== Mycolicibacterium smegmatis Extracellular solute-binding protein, family protein 5, putative (MSMEG_0643) ==

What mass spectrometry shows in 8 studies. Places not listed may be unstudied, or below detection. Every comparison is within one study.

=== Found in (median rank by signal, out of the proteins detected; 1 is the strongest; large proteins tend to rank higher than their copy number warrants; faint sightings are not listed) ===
cultured cells	#120 of 2800 (7 studies, 8 to 220)

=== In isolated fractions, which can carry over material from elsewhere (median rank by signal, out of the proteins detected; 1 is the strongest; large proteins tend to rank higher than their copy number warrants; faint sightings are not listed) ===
cultured cells, ribosomes	#51 of 3100 (1 study)
cultured cells, soluble fraction	#250 of 1600 (1 study)